# Homo sapiens INO80 complex subunit C (INO80C)

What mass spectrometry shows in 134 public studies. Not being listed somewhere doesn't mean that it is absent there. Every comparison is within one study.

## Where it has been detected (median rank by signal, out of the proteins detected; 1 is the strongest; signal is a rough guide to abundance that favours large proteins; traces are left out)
  Flp-In 293 cells	#1400 of 7700 (1 study)
  HEK293 Flp-In cells	#3300 of 8400 (1 study)
  CD8+ CAR-T cells	#2900 of 6400 (1 study)
  HepG2 cells	#3600 of 7900 (6 studies, 3100 to 5600)
  K029A cells	#3400 of 6300 (1 study)
  KM12 cells	#3600 of 6700 (1 study)
  THP-1 cells	#3100 of 4800 (3 studies, 2200 to 3700)
  trophectoderm-like cells	#4100 of 8600 (1 study)
  A549 cells	#4100 of 7900 (7 studies, 3200 to 5600)
  LX-2 cells	#3900 of 7300 (2 studies, 3200 to 4700)
  leukemic stem/progenitor cells	#4100 of 7800 (1 study)
  embryonic stem cells	#4000 of 7200 (1 study)
  mobilized peripheral blood CD34+ cells	#4300 of 8300 (1 study)
  EA.hy926 cells	#4200 of 7900 (2 studies, 4000 to 4400)
  MelJuSo cells	#3900 of 6700 (1 study)
  skin tumor	#3900 of 6500 (1 study)
  Huh7 cells	#4200 of 7600 (5 studies, 2800 to 6600)
  iPSC-derived cardiomyocytes	#5100 of 11000 (1 study)
  Flp-In T-REx 293 cells	#4400 of 8300 (1 study)
  A375 cells	#4400 of 8000 (3 studies, 3400 to 6100)
  CD4+ T cells	#4300 of 7700 (2 studies, 4100 to 4500)
  HMC3 cells	#4400 of 8100 (2 studies, 4000 to 4800)
  HCT116 cells	#4600 of 8700 (5 studies, 2500 to 6100)
  SW620 cells	#4100 of 6800 (2 studies)
  MEG-01 cells	#4300 of 7400 (1 study)
  HEK293 cells	#4600 of 8200 (11 studies, middle half 4200 to 4800)
  LP-1 cells	#4500 of 8100 (1 study)
  hESC-derived organoids	#4300 of 7200 (1 study)
  LS180 cells	#5300 of 11000 (1 study)
  SW480 cells	#4800 of 8800 (2 studies, 4400 to 5200)
  PANC-1 cells	#4400 of 7200 (2 studies, 3900 to 4900)
  cultured breast cell line	#4300 of 6900 (1 study)
  OPM-2 cells	#4700 of 8100 (1 study)
  SNU-C5 cells (Homo sapiens with Escherichia coli)	#5100 of 9100 (1 study)
  MCF-7 cells	#4700 of 7600 (3 studies, 4500 to 4700)
  Jurkat cells	#4900 of 8300 (2 studies)
  SNU-C5 cells	#4800 of 8000 (1 study)
  HAP1 cells	#5000 of 8600 (3 studies, 1400 to 6200)
  glioma stem cells	#4500 of 7000 (1 study)
  HEK293T cells	#4900 of 8300 (8 studies, middle half 4000 to 5100)
  293T cells (Homo sapiens with Severe acute respiratory syndrome coronavirus 2)	#4700 of 7600 (1 study)
  induced pluripotent stem cells	#4900 of 7900 (9 studies, middle half 4400 to 5000)
  293T cells	#4800 of 7600 (1 study)
  RKO cells	#4700 of 7300 (1 study)
  peripheral blood mononuclear cells	#4600 of 6600 (1 study)
  CD34+ hematopoietic stem/progenitor cells	#4700 of 7000 (1 study)
  MV4-11 cells	#5200 of 8400 (2 studies, 4600 to 5900)
  prostate cancer cells	#5600 of 9600 (1 study)
  U2OS cells	#5100 of 8000 (3 studies, 4600 to 5600)
  Caco-2 cells (Homo sapiens with Severe acute respiratory syndrome coronavirus 2)	#4900 of 7400 (1 study)
  Caco-2 cells	#4900 of 7400 (1 study)
  Huh7 cells (Homo sapiens with Severe acute respiratory syndrome coronavirus 2)	#5000 of 7600 (1 study)
  OCI-Ly1 cells	#5200 of 7900 (1 study)
  PC-3 cells	#5500 of 9000 (1 study)
  DLD-1 cells	#5600 of 9300 (2 studies, 5300 to 6000)
  K562 cells	#5200 of 8100 (2 studies, 4900 to 5600)
  Calu-3 cells (Homo sapiens with Severe acute respiratory syndrome coronavirus 2)	#5000 of 7400 (1 study)
  embryoid bodies	#5800 of 9500 (1 study)
  Calu-3 cells	#5100 of 7400 (1 study)
  HT-29 cells	#5600 of 9100 (3 studies, 4100 to 6300)
  LNCaP cells	#5600 of 8800 (1 study)
  SK-MEL-28 cells	#6200 of 11000 (1 study)
  LS1034 cells	#5400 of 7900 (1 study)
  NCI-H660 cells	#5900 of 9500 (1 study)
  COR-L24 cells	#5600 of 8500 (1 study)
  PSN1 cells	#5800 of 8900 (1 study)
  KYSE-270 cells	#5600 of 8300 (1 study)
  1321N1 cells	#6700 of 11000 (1 study)
  Merkel cell carcinoma xenograft tumor (Homo sapiens with Mus musculus)	#6600 of 11000 (1 study)
  MIA PaCa-2 cells	#6000 of 8600 (1 study)
  MDA-MB-468 cells	#6700 of 11000 (1 study)
  MDA-MB-231 cells	#6300 of 9400 (1 study)
  aortic endothelial cells	#6000 of 8600 (1 study)
  T-REx-293 cells	#6200 of 8900 (1 study)

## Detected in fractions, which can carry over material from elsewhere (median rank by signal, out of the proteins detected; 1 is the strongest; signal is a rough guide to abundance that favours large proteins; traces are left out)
  HEK293F cells, nucleus	#1500 of 5100 (1 study)

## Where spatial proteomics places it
  nucleus	NCI-H1568 cells, NCI-H2009 cells, NCI-H727 cells, HEK293 cells, iNeurons
  high-density nucleosol, including ribosome	MCF7 cells, U251 cells

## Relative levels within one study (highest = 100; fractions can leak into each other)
  T47D cells 100, HCC38 cells 83, MCF7 cells 74, HCC1419 cells 73, down to MDA-MB-157 cells 51
  COG-LL-355h cells 100, MHH-CALL-4 cells 86, NALM-6 cells 78, MOLT-3 cells 73, down to COG-LL-356h cells 36
  HLF cells 100, HLE cells 92, HepG2 cells 81, HuH-1 cells 71, down to SNU-182 cells 24
  HLF cells 100, HLE cells 92, HepG2 cells 81, HuH-1 cells 72, down to SNU-182 cells 24
  fractions of neural stem cells: nucleus 100, whole 36, cytosol 32

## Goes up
  BRG1 knockout after 8 months vs early time point, in human HCT116 colorectal cancer cells: 1.6-fold (n=2)
  indisulam (24 h) vs DMSO, in human HCT116 cells: 2.5-fold (n=6)
  passage 0 vs day 17 of differentiation, in human induced pluripotent stem cells differentiated into keratinocytes in culture: 1.6-fold (n=5)

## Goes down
  22Rv1 prostate cancer cells vs benign RWPE-1 cells, both in MEM, in human 22Rv1 prostate cancer cells vs human RWPE-1 benign prostate epithelial cells: quantified only in RWPE-1 MEM (n=3)
  gefitinib (48 h) vs untreated, both with BCL6 siRNA, in human A431 epidermoid carcinoma cells: 1.3-fold (n=3)
  cortical organoids (IDMA medium) vs undifferentiated iPSCs, in 10-week cortical organoids differentiated from human induced pluripotent stem cells vs human induced pluripotent stem cells (UCLiOO017-A-1 line): quantified only in iPSC (n=3)
  YRDC knockdown vs control knockdown, both in high threonine medium, in human GSC456 glioblastoma stem cells: 1.4-fold (n=4)
  replicative senescence vs proliferative cells, in human IMR90 lung fibroblasts: 1.8-fold (n=4)
  Ngn2-induced neurons (18 days) vs hiPSCs, in human hiPSC-derived Ngn2-induced neurons vs human hiPSCs: 8.9-fold (n=2)
  day 1 vs day 0 of neuronal differentiation, in H9 human embryonic stem cells differentiating into induced neurons by NGN2 induction: 1.4-fold (n=2)
  day 4 vs day 0 of neuronal differentiation, in H9 human embryonic stem cells differentiating into induced neurons by NGN2 induction: 1.4-fold (n=2)
  day 6 vs day 0 of neuronal differentiation, in H9 human embryonic stem cells differentiating into induced neurons by NGN2 induction: 1.7-fold (n=2)
  day 8 vs day 0 of neuronal differentiation, in H9 human embryonic stem cells differentiating into induced neurons by NGN2 induction: 2.1-fold (n=2); this study has 2 more such comparisons
  day 14 of neuronal induction vs undifferentiated iPSCs, in human iPSC-derived cells carrying doxycycline-inducible NGN2, cultured feeder-free: 1.8-fold (n=3)
  live pathobiont cocktail (24 h) vs no treatment, in preterm infant-derived intestinal epithelial organoid monolayers: 4.2-fold (n=3)
  iPSC-derived endothelial cells (day 21) vs undifferentiated iPSCs, in human iPSC-derived endothelial cells vs human induced pluripotent stem cells: 3.2-fold (n=3)
  day 17 of differentiation vs day 0, in human induced pluripotent stem cells differentiated into keratinocytes in culture: 2.8-fold (n=5)
  day 10 of neuronal differentiation vs undifferentiated iPSCs, in human KOLF2.1J iPSCs differentiated into neurons in culture: 2.3-fold (n=5)
  day 14 of neuronal differentiation vs undifferentiated iPSCs, in human KOLF2.1J iPSCs differentiated into neurons in culture: 2.6-fold (n=5)
  day 21 of neuronal differentiation vs undifferentiated iPSCs, in human KOLF2.1J iPSCs differentiated into neurons in culture: 2.6-fold (n=5)
  day 28 of neuronal differentiation vs undifferentiated iPSCs, in human KOLF2.1J iPSCs differentiated into neurons in culture: 1.9-fold (n=5)
  day 5 vs day 3 of doxycycline-induced NGN3 differentiation, in human NGN3-inducible iPSC-derived neurons (NGN3m line) differentiated in culture: quantified only in Day 3 (n=3)
  day 13 of differentiation vs day 0 iPSCs, in human Ff-I01 iPSCs differentiated into hepatocyte-like cells in 2D culture: 1.8-fold (n=3)
  day 21 of differentiation vs day 0 iPSCs, in human Ff-I01 iPSCs differentiated into hepatocyte-like cells in 2D culture: 2.6-fold (n=3)
  day 15 of differentiation vs day 0, wild type, in human LUHMES cells differentiated towards neurons in culture: quantified only in WT day 0 (n=3)
  radioresistant vs parental (radiosensitive), in human MDA-MB-231 triple-negative breast cancer cells: 2-fold (n=3)
  RMC-7977 (168 h) vs DMSO, in human PANC-1 pancreatic cancer cells: 1.6-fold (n=3)

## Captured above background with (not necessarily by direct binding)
  anti-IGF2BP3 pull-down vs control IgG, DMSO vehicle, in anti-IGF2BP3 or control IgG immunoprecipitates from human HCT116 cells: quantified only in IGF2BP3 DMSO (n=3)
  anti-IGF2BP3 pull-down vs control IgG, tunicamycin, in anti-IGF2BP3 or control IgG immunoprecipitates from human HCT116 cells: quantified only in IGF2BP3 tunicamycin (n=3)
  VPS72 antibody IP vs GFP antibody IP, in native mononucleosome chromatin immunoprecipitates from human HEK293T cells: quantified only in VPS72 IP (n=2)

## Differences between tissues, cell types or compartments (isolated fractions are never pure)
  nucleus vs cytosol, resting cells, in Homo sapiens CD4+ T cells: 3.2-fold higher (n=3)
  nuclear vs cytoplasmic fraction, mock-infected, in Homo sapiens foreskin fibroblasts: quantified only in Nucleus mock (n=3)
  nuclear fraction vs cytoplasmic fraction, in Homo sapiens HEK293F cells: 8.6-fold higher (n=4)
  HLE cells vs PH5CH hepatocytes, in Homo sapiens: 1.7-fold higher (n=3)
  HUVECs vs iPSCs, in Homo sapiens: 2.8-fold lower (n=3)
  nucleus vs whole cell input, in human neural stem cells: 2.7-fold higher (n=4)
  nucleus vs cytosol, in human neural stem cells: 2.9-fold higher (n=4)

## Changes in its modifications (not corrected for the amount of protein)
  K100 acetylation (Q6PI98): MS-275 (3 µM, 24 h) vs untreated, in human HAP1 cells: 1.5-fold higher (n=3)
  S46 phosphorylation (Q6PI98): 10% serum (10 min) vs untreated, in human DLD-1 cells: 13-fold higher (n=4)
  S48 phosphorylation (Q6PI98): 10% serum (10 min) vs untreated, in human BT-474 cells: 3.2-fold higher (n=4)
  S48 phosphorylation (Q6PI98): 10% serum (10 min) vs untreated, in human DLD-1 cells: 20-fold higher (n=4)
  S55 phosphorylation (Q6PI98): 10% serum (10 min) vs untreated, in human HaCaT cells: 2.5-fold higher (n=4)